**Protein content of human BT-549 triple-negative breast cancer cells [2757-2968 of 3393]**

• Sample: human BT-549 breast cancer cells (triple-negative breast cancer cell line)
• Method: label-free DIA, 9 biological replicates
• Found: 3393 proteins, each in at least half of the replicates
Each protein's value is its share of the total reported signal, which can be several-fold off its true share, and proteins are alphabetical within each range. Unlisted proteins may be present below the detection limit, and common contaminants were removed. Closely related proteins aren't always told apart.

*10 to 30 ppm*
gene	accession	name
ANKRD28	O15084	Serine/threonine-protein phosphatase 6 regulatory ankyrin repeat subunit A
ARFGEF1	Q9Y6D6	Brefeldin A-inhibited guanine nucleotide-exchange protein 1
ARFIP1	P53367	Arfaptin-1
BROX	Q5VW32	BRO1 domain-containing protein BROX
BSDC1	Q9NW68	BSD domain-containing protein 1
C8orf33	Q9H7E9	UPF0488 protein C8orf33
CAMSAP2	Q08AD1	Calmodulin-regulated spectrin-associated protein 2
CDC23	Q9UJX2	Cell division cycle protein 23 homolog
CDK11B	P21127	Cyclin-dependent kinase 11B
CDK5	Q00535	Cyclin-dependent kinase 5
CDKN2AIP	Q9NXV6	CDKN2A-interacting protein
CENPV	Q7Z7K6	Centromere protein V
CIAO2B	Q9Y3D0	Cytosolic iron-sulfur assembly component 2B
CIP2A	Q8TCG1	Protein CIP2A
CLCC1	Q96S66	Chloride channel CLIC-like protein 1
CLIC6	Q96NY7	Chloride intracellular channel protein 6
CLPB	Q9H078	Mitochondrial disaggregase
CLU	P10909	Clusterin
CMAS	Q8NFW8	N-acylneuraminate cytidylyltransferase
CMTR1	Q8N1G2	Cap-specific mRNA (nucleoside-2'-O-)-methyltransferase 1
CORO1A	P31146	Coronin-1A
DAP3	P51398	Small ribosomal subunit protein mS29
DHX36	Q9H2U1	ATP-dependent DNA/RNA helicase DHX36
DNASE2	O00115	Deoxyribonuclease-2-alpha
DPCD	Q9BVM2	Protein DPCD
EARS2	Q5JPH6	Nondiscriminating glutamyl-tRNA synthetase EARS2, mitochondrial
EIF2B4	Q9UI10	Translation initiation factor eIF2B subunit delta
EPS15	P42566	Epidermal growth factor receptor substrate 15
ETHE1	O95571	Persulfide dioxygenase ETHE1, mitochondrial
EXOSC7	Q15024	Exosome complex component RRP42
FKBP15	Q5T1M5	FK506-binding protein 15
GALNT7	Q86SF2	N-acetylgalactosaminyltransferase 7
GIGYF2	Q6Y7W6	GRB10-interacting GYF protein 2
GLYR1	Q49A26	Cytokine-like nuclear factor N-PAC
HAGH	Q16775	Hydroxyacylglutathione hydrolase, mitochondrial
HECTD1	Q9ULT8	E3 ubiquitin-protein ligase HECTD1
HEXIM1	O94992	Protein HEXIM1
HRH1	P35367	Histamine H1 receptor
ITPRID2	P28290	Protein ITPRID2
KDSR	Q06136	3-ketodihydrosphingosine reductase
LANCL2	Q9NS86	LanC-like protein 2
LARP4	Q71RC2	La-related protein 4
LARS2	Q15031	Leucine--tRNA ligase, mitochondrial
LUZP1	Q86V48	Leucine zipper protein 1
LZTFL1	Q9NQ48	Leucine zipper transcription factor-like protein 1
MAP1S	Q66K74	Microtubule-associated protein 1S
MEAK7	Q6P9B6	MTOR-associated protein MEAK7
MFF	Q9GZY8	Mitochondrial fission factor
MFSD1	Q9H3U5	Lysosomal dipeptide transporter MFSD1
MGST3	O14880	Glutathione S-transferase 3, mitochondrial
MICAL3	Q7RTP6	[F-actin]-monooxygenase MICAL3
MMUT	P22033	Methylmalonyl-CoA mutase, mitochondrial
MRPL46	Q9H2W6	Large ribosomal subunit protein mL46
MRPS9	P82933	Small ribosomal subunit protein uS9m
NAPRT	Q6XQN6	Nicotinate phosphoribosyltransferase
NCOA4	Q13772	Nuclear receptor coactivator 4
NDUFA11	Q86Y39	NADH dehydrogenase [ubiquinone] 1 alpha subcomplex subunit 11
NDUFA13	Q9P0J0	NADH dehydrogenase [ubiquinone] 1 alpha subcomplex subunit 13
NMD3	Q96D46	60S ribosomal export protein NMD3
NUF2	Q9BZD4	Kinetochore protein Nuf2
PANK4	Q9NVE7	4'-phosphopantetheine phosphatase
PCYT2	Q99447	Ethanolamine-phosphate cytidylyltransferase
PDHX	O00330	Pyruvate dehydrogenase protein X component, mitochondrial
PHC2	Q8IXK0	Polyhomeotic-like protein 2
POLD2	P49005	DNA polymerase delta subunit 2
PPIE	Q9UNP9	Peptidyl-prolyl cis-trans isomerase E
PUDP	Q08623	Pseudouridine-5'-phosphatase
QNG1	Q5T6V5	Queuosine 5'-phosphate N-glycosylase/hydrolase
RBM22	Q9NW64	Pre-mRNA-splicing factor RBM22
RBM26	Q5T8P6	RNA-binding protein 26
RETREG3	Q86VR2	Reticulophagy regulator 3
RFC1	P35251	Replication factor C subunit 1
RGS10	O43665	Regulator of G-protein signaling 10
ROCK1	Q13464	Rho-associated protein kinase 1
SCYL2	Q6P3W7	SCY1-like protein 2
SERPINB8	P50452	Serpin B8
SERPINE1	P05121	Plasminogen activator inhibitor 1
SETD3	Q86TU7	Actin-histidine N-methyltransferase
SKIC2	Q15477	Superkiller complex protein 2
SYNC	Q9H7C4	Syncoilin
TACC3	Q9Y6A5	Transforming acidic coiled-coil-containing protein 3
TBC1D2	Q9BYX2	TBC1 domain family member 2A
TBCE	Q15813	Tubulin-specific chaperone E
TES	Q9UGI8	Testin
TMEM263	Q8WUH6	Transmembrane protein 263
TMF1	P82094	TATA element modulatory factor
UBE2O	Q9C0C9	(E3-independent) E2 ubiquitin-conjugating enzyme
UBE3A	Q05086	Ubiquitin-protein ligase E3A
WASH6P	Q9NQA3	WAS protein family homolog 6
WASHC2A	Q641Q2	WASH complex subunit 2A
WBP2	Q969T9	WW domain-binding protein 2
WDFY1	Q8IWB7	WD repeat and FYVE domain-containing protein 1
WDR44	Q5JSH3	WD repeat-containing protein 44
ZC2HC1A	Q96GY0	Zinc finger C2HC domain-containing protein 1A

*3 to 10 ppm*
symbol	accession	name
ABRAXAS2	Q15018	BRISC complex subunit Abraxas 2
AFDN	P55196	Afadin
AGPS	O00116	Alkyldihydroxyacetonephosphate synthase, peroxisomal
AIFM2	Q9BRQ8	Ferroptosis suppressor protein 1
ARFGEF2	Q9Y6D5	Brefeldin A-inhibited guanine nucleotide-exchange protein 2
ARHGAP35	Q9NRY4	Rho GTPase-activating protein 35
ATAD3B	Q5T9A4	ATPase family AAA domain-containing protein 3B
AURKA	O14965	Aurora kinase A
BAG4	O95429	BAG family molecular chaperone regulator 4
BNIP3	Q12983	BCL2/adenovirus E1B 19 kDa protein-interacting protein 3
BOD1L1	Q8NFC6	Biorientation of chromosomes in cell division protein 1-like 1
C11orf54	Q9H0W9	Ester hydrolase C11orf54
C1orf174	Q8IYL3	UPF0688 protein C1orf174
CASP8	Q14790	Caspase-8
CEP55	Q53EZ4	Centrosomal protein of 55 kDa
CFDP1	Q9UEE9	Craniofacial development protein 1
CLASP2	O75122	CLIP-associating protein 2
CNOT9	Q92600	CCR4-NOT transcription complex subunit 9
CNPY3	Q9BT09	Protein canopy homolog 3
COPS7B	Q9H9Q2	COP9 signalosome complex subunit 7b
CPD	O75976	Carboxypeptidase D
CPNE2	Q96FN4	Copine-2
CSK	P41240	Tyrosine-protein kinase CSK
CUL3	Q13618	Cullin-3
CYP51A1	Q16850	Lanosterol 14-alpha demethylase
DAG1	Q14118	Dystroglycan 1
DBT	P11182	Lipoamide acyltransferase component of branched-chain alpha-keto acid dehydrogenase complex, mitochondrial
DHX16	O60231	Pre-mRNA-splicing factor ATP-dependent RNA helicase DHX16
DLG1	Q12959	Disks large homolog 1
EIF2B2	P49770	Translation initiation factor eIF2B subunit beta
ELAVL2	Q12926	ELAV-like protein 2
ETFDH	Q16134	Electron transfer flavoprotein-ubiquinone oxidoreductase, mitochondrial
EXOC8	Q8IYI6	Exocyst complex component 8
FN3KRP	Q9HA64	Ketosamine-3-kinase
GEMIN4	P57678	Gem-associated protein 4
GNAI1	P63096	Guanine nucleotide-binding protein G(i) subunit alpha-1
GNL2	Q13823	Nucleolar GTP-binding protein 2
GNS	P15586	N-acetylglucosamine-6-sulfatase
GPKOW	Q92917	G-patch domain and KOW motifs-containing protein
GRN	P28799	Progranulin
GSK3A	P49840	Glycogen synthase kinase-3 alpha
HLA-B	P01889	HLA class I histocompatibility antigen, B alpha chain
IMP3	Q9NV31	U3 small nucleolar ribonucleoprotein protein IMP3
KIF2C	Q99661	Kinesin-like protein KIF2C
KIFC1	Q9BW19	Kinesin-like protein KIFC1
KLC2	Q9H0B6	Kinesin light chain 2
KPNA4	O00629	Importin subunit alpha-3
LEMD3	Q9Y2U8	Inner nuclear membrane protein Man1
LRRFIP2	Q9Y608	Leucine-rich repeat flightless-interacting protein 2
MAK16	Q9BXY0	Protein MAK16 homolog
MAP3K20	Q9NYL2	Mitogen-activated protein kinase kinase kinase 20
MDC1	Q14676	Mediator of DNA damage checkpoint protein 1
MFSD10	Q14728	Major facilitator superfamily domain-containing protein 10
MLPH	Q9BV36	Melanophilin
MRPL40	Q9NQ50	Large ribosomal subunit protein mL40
MRPS28	Q9Y2Q9	Small ribosomal subunit protein bS1m
MRPS35	P82673	Small ribosomal subunit protein mS35
MRPS6	P82932	Small ribosomal subunit protein bS6m
MTA3	Q9BTC8	Metastasis-associated protein MTA3
NACC1	Q96RE7	Nucleus accumbens-associated protein 1
NDRG1	Q92597	Protein NDRG1
NDUFAF4	Q9P032	NADH dehydrogenase [ubiquinone] 1 alpha subcomplex assembly factor 4
NF2	P35240	Merlin
NFKBIB	Q15653	NF-kappa-B inhibitor beta
NHLRC2	Q8NBF2	NHL repeat-containing protein 2
NMNAT1	Q9HAN9	Nicotinamide/nicotinic acid mononucleotide adenylyltransferase 1
NOL6	Q9H6R4	Nucleolar protein 6
NOL7	Q9UMY1	U3 small nucleolar RNA-associated protein NOL7
NOM1	Q5C9Z4	Nucleolar MIF4G domain-containing protein 1
NUP160	Q12769	Nuclear pore complex protein Nup160
NUP43	Q8NFH3	Nucleoporin Nup43
PCCB	P05166	Propionyl-CoA carboxylase beta chain, mitochondrial
PDCD4	Q53EL6	Programmed cell death protein 4
PDLIM3	Q53GG5	PDZ and LIM domain protein 3
PKN2	Q16513	Serine/threonine-protein kinase N2
PM20D2	Q8IYS1	Xaa-Arg dipeptidase
PNPO	Q9NVS9	Pyridoxine-5'-phosphate oxidase
POLR1B	Q9H9Y6	DNA-directed RNA polymerase I subunit RPA2
PPIG	Q13427	Peptidyl-prolyl cis-trans isomerase G
PPM1F	P49593	Protein phosphatase 1F
PPP4R3A	Q6IN85	Serine/threonine-protein phosphatase 4 regulatory subunit 3A
PPWD1	Q96BP3	Peptidylprolyl isomerase domain and WD repeat-containing protein 1
PRKRA	O75569	Interferon-inducible double-stranded RNA-dependent protein kinase activator A
PRPSAP1	Q14558	Phosphoribosyl pyrophosphate synthase-associated protein 1
RABEPK	Q7Z6M1	Rab9 effector protein with kelch motifs
RABGGTA	Q92696	Geranylgeranyl transferase type-2 subunit alpha
RACGAP1	Q9H0H5	Rac GTPase-activating protein 1
RAPH1	Q70E73	Ras-associated and pleckstrin homology domains-containing protein 1
RBM28	Q9NW13	RNA-binding protein 28
RIOK1	Q9BRS2	Serine/threonine-protein kinase RIO1
ROCK2	O75116	Rho-associated protein kinase 2
RRP15	Q9Y3B9	RRP15-like protein
SCAF4	O95104	SR-related and CTD-associated factor 4
SDF2	Q99470	Stromal cell-derived factor 2
SERPINB1	P30740	Leukocyte elastase inhibitor
SLC16A3	O15427	Monocarboxylate transporter 4
SLC30A1	Q9Y6M5	Proton-coupled zinc antiporter SLC30A1
SMAP	O00193	Small acidic protein
SPC24	Q8NBT2	Kinetochore protein Spc24
STBD1	O95210	Starch-binding domain-containing protein 1
SYMPK	Q92797	Symplekin
TACC1	O75410	Transforming acidic coiled-coil-containing protein 1
TBC1D23	Q9NUY8	TBC1 domain family member 23
TCEAL4	Q96EI5	Transcription elongation factor A protein-like 4
TOM1	O60784	Target of Myb1 membrane trafficking protein
TRAFD1	O14545	TRAF-type zinc finger domain-containing protein 1
TRIP11	Q15643	Thyroid receptor-interacting protein 11
UAP1L1	Q3KQV9	UDP-N-acetylhexosamine pyrophosphorylase-like protein 1
UBE2T	Q9NPD8	Ubiquitin-conjugating enzyme E2 T
UBE4A	Q14139	Ubiquitin conjugation factor E4 A
UBL7	Q96S82	Ubiquitin-like protein 7
USP15	Q9Y4E8	Ubiquitin carboxyl-terminal hydrolase 15
VPS53	Q5VIR6	Vacuolar protein sorting-associated protein 53 homolog
WDR26	Q9H7D7	WD repeat-containing protein 26
WIZ	O95785	Protein Wiz
XIAP	P98170	E3 ubiquitin-protein ligase XIAP
ZNF512	Q96ME7	Zinc finger protein 512
ZNF598	Q86UK7	E3 ubiquitin-protein ligase ZNF598